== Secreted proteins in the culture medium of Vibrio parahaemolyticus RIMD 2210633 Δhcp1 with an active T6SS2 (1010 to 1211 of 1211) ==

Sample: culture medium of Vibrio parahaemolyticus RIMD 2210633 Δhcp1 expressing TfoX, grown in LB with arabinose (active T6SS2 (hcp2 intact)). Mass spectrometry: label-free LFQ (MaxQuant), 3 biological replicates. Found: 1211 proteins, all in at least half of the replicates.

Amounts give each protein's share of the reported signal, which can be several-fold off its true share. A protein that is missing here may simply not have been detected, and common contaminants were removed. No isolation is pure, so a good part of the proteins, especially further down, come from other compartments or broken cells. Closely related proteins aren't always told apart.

VPA0921 (NAD(P) transhydrogenase subunit beta): 15 ppm; VPA1490 (N-acetyltransferase domain-containing protein): 15 ppm; prmA (Ribosomal protein L11 methyltransferase): 14 ppm; VP1650 (CENP-V/GFA domain-containing protein): 14 ppm; rimP (Ribosome maturation factor RimP): 14 ppm; VP0206 (Putative amidohydrolase): 14 ppm; VP1340 (Microbial collagenase): 14 ppm; VPA1194 (Lipoprotein): 14 ppm; trmB (tRNA (guanine-N(7)-)-methyltransferase): 14 ppm; VPA0991 (Peptidase M11 gametolysin): 14 ppm; VP2059 (23S rRNA accumulation protein YceD): 14 ppm; VP1481 (Probable ketoamine kinase VP1481): 14 ppm; VP1839 (Uncharacterized protein): 14 ppm; VPA0089 (Putative siderophore utilization protein): 14 ppm; VP2594 (Oxidative stress defense protein): 14 ppm; VP1072 (Putative helicase): 14 ppm; VPA0066 (Hydrolase): 14 ppm; fhs (Formate--tetrahydrofolate ligase): 13 ppm.
VP1920 (Putative iron-regulated protein A): 13 ppm; hisA (1-(5-phosphoribosyl)-5-[(5-phosphoribosylamino)methylideneamino] imidazole-4-carboxamide isomerase): 13 ppm; rlmB (23S rRNA (guanosine-2'-O-)-methyltransferase RlmB): 13 ppm; VPA1032 (Uncharacterized protein): 13 ppm; VP1536 (Fumarate and nitrate reduction regulatory protein): 13 ppm; VPA0402 (DUF465 domain-containing protein): 13 ppm; VP1901 (Putative outer membrane protein, Ail and OmpX): 13 ppm; ftsY (Signal recognition particle receptor FtsY): 13 ppm; VPA0557 (Uncharacterized protein TP-0789 domain-containing protein): 12 ppm; VP1033 (DUF218 domain-containing protein): 12 ppm; rpsN (Small ribosomal subunit protein uS14): 12 ppm; queA (S-adenosylmethionine:tRNA ribosyltransferase-isomerase): 12 ppm; VP2751 (DD-transpeptidase): 12 ppm; VP0567 (Putative protease): 12 ppm; VPA1671 (ABC-type arabinose transport system, permease component): 12 ppm; rplN (Large ribosomal subunit protein uL14): 12 ppm; VPA0709 (HAD superfamily hydrolase): 12 ppm; VP2047 (Putative deoxyribonuclease): 12 ppm.
trmA (tRNA/tmRNA (uracil-C(5))-methyltransferase): 12 ppm; VPA1163 (Oxidoreductase, aldo/keto reductase 2 family): 12 ppm; VP2747 (Putative fimbrial assembly protein PilP): 12 ppm; VP2278 (Putative beta-barrel assembly-enhancing protease): 12 ppm; VPA1701 (Putative transcriptional regulatory protein): 12 ppm; leuD (3-isopropylmalate dehydratase small subunit): 12 ppm; gmk (Guanylate kinase): 11 ppm; thyA (Thymidylate synthase): 11 ppm; VP1613 (S1 motif domain-containing protein): 11 ppm; hisF (Imidazole glycerol phosphate synthase subunit HisF): 11 ppm; srmB (ATP-dependent RNA helicase SrmB): 11 ppm; zapD (Cell division protein ZapD): 11 ppm; ybeY (Endoribonuclease YbeY): 11 ppm; pdxY (Pyridoxal kinase PdxY): 11 ppm; VPA1620 (Alpha-1,4 glucan phosphorylase): 11 ppm; glnE (Bifunctional glutamine synthetase adenylyltransferase/adenylyl-removing enzyme): 11 ppm; VP0443 (Ubiquinol-cytochrome c reductase, cytochrome c1): 11 ppm; VPA0450 (IPPc domain-containing protein): 11 ppm.
VP2187 (DedD protein): 11 ppm; VPA0328 (Elongation factor G): 11 ppm; VPA0374 (Periplasmic L-asparaginase II): 11 ppm; VP1543 (Cytochrome c oxidase, subunit CcoO): 11 ppm; VP2781 (Putative asparaginase): 11 ppm; VPA1587 (Thioesterase): 11 ppm; VP2128 (Nucleoid-associated protein VP2128): 10 ppm; hutG (Formimidoylglutamase): 10 ppm; VP2014 (Putative tetrathionate reductase, subunit A): 10 ppm; syd (Protein Syd): 10 ppm; VP2166 (Putative lactoylglutathione lyase): 10 ppm; VP2135 (Putative phage-related protein): 10 ppm; psd (Phosphatidylserine decarboxylase proenzyme): 10 ppm; VP2092 (MPT synthase subunit 2): 10 ppm; VP2704 (MSHA biogenesis protein MshL): 10 ppm; rpmF (Large ribosomal subunit protein bL32): 10 ppm; VP0445 (Stringent starvation protein B): 10 ppm; VP0442 (Cytochrome b): 9.9 ppm.
VP0393 (Uncharacterized protein): 9.8 ppm; VP1014 (ATP-dependent Clp protease, ATP-binding subunit ClpA): 9.8 ppm; VP1213 (PepSY domain-containing protein): 9.7 ppm; VP2462 (Dihydropteroate synthase): 9.7 ppm; rnb (Exoribonuclease 2): 9.5 ppm; VP0145 (MutT/nudix family protein): 9.5 ppm; VPA0923 (Transcriptional activator HlyU): 9.3 ppm; der (GTPase Der): 9.3 ppm; topA (DNA topoisomerase 1): 9.3 ppm; cheR (Chemotaxis protein methyltransferase): 9.2 ppm; VP1616 (Phospho-2-dehydro-3-deoxyheptonate aldolase): 9.2 ppm; VP2991 (HemY protein): 9.2 ppm; VP2784 (Cytoplasmic protein): 9 ppm; VP0087 (DUF2383 domain-containing protein): 8.9 ppm; fadA (3-ketoacyl-CoA thiolase): 8.9 ppm; VPA0072 (Putative N-hydroxyarylamine O-acetyltransferase): 8.8 ppm; vopS (Protein adenylyltransferase VopS): 8.8 ppm; moaC (Cyclic pyranopterin monophosphate synthase): 8.8 ppm.
VP2468 (D-alanyl-D-alanine carboxypeptidase/D-alanyl-D-alanine-endopeptidase): 8.6 ppm; trpB2 (Tryptophan synthase beta chain 2): 8.6 ppm; VPA0855 (Putative 5-nucleotidase): 8.5 ppm; VPA1464 (Lcl C-terminal domain-containing protein): 8.4 ppm; yihI (Der GTPase-activating protein YihI): 8.4 ppm; VP1912 (MarR family transcriptional regulator): 8.4 ppm; VPA1108 (Putative NAD(P)H-flavin reductase): 8.3 ppm; VP0084 (Hemerythrin domain-containing protein): 8.3 ppm; VP0395 (Type I restriction enzyme R protein): 8.2 ppm; VP1640 (Hydrolase, haloacid dehalogenase-like family): 8.1 ppm; VPA0813 (Multiphosphoryl transfer protein): 8.1 ppm; VP0693 (AB hydrolase-1 domain-containing protein): 7.9 ppm; VP1436 (3-methyladenine DNA glycosylase): 7.8 ppm; VP1511 (Putative formate dehydrogenase-specific chaperone): 7.8 ppm; nadK (NAD kinase): 7.8 ppm; VP0621 (Putative nonspecific acid phosphatase): 7.8 ppm; atpH (ATP synthase subunit delta): 7.7 ppm; VPA1255 (AAA_13 domain-containing protein): 7.7 ppm.
coaE (Dephospho-CoA kinase): 7.4 ppm; menF (Isochorismate synthase MenF): 7.4 ppm; VP0598 (Iron-binding protein IscA): 7.3 ppm; pepT (Peptidase T): 7.3 ppm; ffh (Signal recognition particle protein): 7.3 ppm; epd (D-erythrose-4-phosphate dehydrogenase): 7.2 ppm; VPA1345 (Uncharacterized protein): 7.2 ppm; nadA (Quinolinate synthase): 7.1 ppm; VPA0773 (N-ethylmaleimide reductase): 7.1 ppm; VPA0307 (Putative pyrazinamidase/nicotinamidase): 7.1 ppm; hisH (Imidazole glycerol phosphate synthase subunit HisH): 7.1 ppm; VP1934 (Ribonucleoside-diphosphate reductase): 7.1 ppm; VP0698 (AMP nucleosidase): 7 ppm; VP2497 (Penicillin-binding protein 1B): 7 ppm; gppA (Guanosine-5'-triphosphate,3'-diphosphate pyrophosphatase): 6.9 ppm; VP2153 (Asparaginase): 6.8 ppm; VP2443 (DUF2541 domain-containing protein): 6.8 ppm; VP2134 (ATP-binding protein): 6.7 ppm.
VPA0674 (Periplasmic protein TorT): 6.6 ppm; ligA (DNA ligase): 6.6 ppm; VP1798 (VOC domain-containing protein): 6.6 ppm; proB (Glutamate 5-kinase): 6.6 ppm; VP0926 (5'-deoxynucleotidase VP0926): 6.5 ppm; VP0150 (S1 motif domain-containing protein): 6.5 ppm; glgA (Glycogen synthase): 6.3 ppm; VP0636 (Putative outer membrane protein A): 6.3 ppm; leuC (3-isopropylmalate dehydratase large subunit): 6.2 ppm; VP1394 (Putative VgrG protein): 6.2 ppm; VP1240 (HDOD domain-containing protein): 6.2 ppm; VP2890 (Lysine decarboxylase): 6.2 ppm; malK (Maltose/maltodextrin import ATP-binding protein MalK): 6.1 ppm; VP1753 (Putative alkylphosphonate ABC tranporter): 6 ppm; fliA (RNA polymerase sigma factor FliA): 6 ppm; VP2229 (Phosphorelay protein LuxU): 6 ppm; VPA1011 (L-allo-threonine aldolase): 5.9 ppm; VP0756 (Porin): 5.9 ppm.
VPA1663 (Putative binding protein component of ABC sugar transporter): 5.8 ppm; VP1880 (L-serine dehydratase): 5.8 ppm; VPA1693 (Methyl-accepting transducer domain-containing protein): 5.8 ppm; VPA1128 (Putative acyl-CoA carboxylase alpha chain): 5.7 ppm; VP2039 (Pyruvate kinase): 5.6 ppm; rnc (Ribonuclease 3): 5.6 ppm; VPA0008 (Putative amino acid ABC transporter, periplasmic amino acid-binding portion): 5.6 ppm; VPA0263 (Flagella basal body P-ring formation protein FlgA): 5.5 ppm; rfaH (Transcription antitermination protein RfaH): 5.5 ppm; VPA0125 (Oxidoreductase, short-chain dehydrogenase/reductase family): 5.5 ppm; VPA1157 (Electron transfer flavoprotein, alpha-subunit): 5.4 ppm; VP0115 (Coproporphyrinogen-III oxidase): 5.4 ppm; VP0563 (Uncharacterized protein): 5.3 ppm; ribA (GTP cyclohydrolase-2): 5.3 ppm; hldE (Bifunctional protein HldE): 5 ppm; VP1851 (EcsC family protein): 4.9 ppm; VP1163 (Putative alpha-1,6-galactosidase): 4.9 ppm; VP1232 (Putative transport protein VP1232): 4.9 ppm.
VPA1586 (Ferredoxin--NADP reductase): 4.9 ppm; purR (HTH-type transcriptional repressor PurR): 4.8 ppm; apaG (Protein ApaG): 4.6 ppm; VPA0367 (Putrescine-binding periplasmic protein): 4.5 ppm; VP2394 (Sodium:galactoside symporter family protein): 4.5 ppm; VP2835 (Acetyltransferase): 4.4 ppm; tsaB (tRNA threonylcarbamoyladenosine biosynthesis protein TsaB): 4.4 ppm; luxP (Autoinducer 2-binding periplasmic protein LuxP): 4.3 ppm; mpaA (Murein peptide amidase A): 4.3 ppm; VP1496 (Molybdopterin molybdenumtransferase): 4.3 ppm; VP0555 (Bifunctional chorismate mutase/prephenate dehydratase): 4.2 ppm; VPA0133 (Putative ABC transporter substrate-binding protein): 4.1 ppm; VPA0841 (CbbY family protein): 4.1 ppm; VP1099 (tRNA-(MS[2]IO[6]A)-hydroxylase): 4 ppm; minE (Cell division topological specificity factor): 4 ppm; dxs (1-deoxy-D-xylulose-5-phosphate synthase): 4 ppm; VPA0592 (Arginase): 4 ppm; VPA0127 (Cytochrome c-type protein): 3.9 ppm.
fliE (Flagellar hook-basal body complex protein FliE): 3.8 ppm; VP1100 (DNA repair protein): 3.8 ppm; dnaJ (Chaperone protein DnaJ): 3.8 ppm; VP2198 (YfcL protein): 3.8 ppm; ftsK (DNA translocase FtsK): 3.7 ppm; fadI (3-ketoacyl-CoA thiolase): 3.6 ppm; VP0889 (Putative histidine ammonia-lyase protein): 3.5 ppm; VP1387 (Uncharacterized protein): 3.3 ppm; VP0374 (Periplasmic protein): 3.3 ppm; VP0826 (Asparagine synthetase B, glutamine-hydrolyzing): 3.2 ppm; VP1645 (AcnD-accessory protein PrpF): 3.1 ppm; VP2129 (UPF0352 protein VP2129): 3.1 ppm; menD (2-succinyl-5-enolpyruvyl-6-hydroxy-3-cyclohexene-1-carboxylate synthase): 3 ppm; VP0867 (Chromosome segregation ATPase): 3 ppm; VP1365 (Putative M20/M25/M40 family peptidase): 2.9 ppm; VPA1185 (Phospho-2-dehydro-3-deoxyheptonate aldolase): 2.9 ppm; VP1059 (TolA protein): 2.8 ppm; VPA0604 (Phosphate-binding protein): 2.5 ppm.
VPA1435 (Putative iron(III) compound receptor): 2.4 ppm; VP0870 (Long-chain-fatty-acid-CoA ligase): 2.2 ppm; VP0718 (UPF0250 protein VP0718): 1.3 ppm; VP0291 (Uroporphyrinogen III methylase): 1.1 ppm.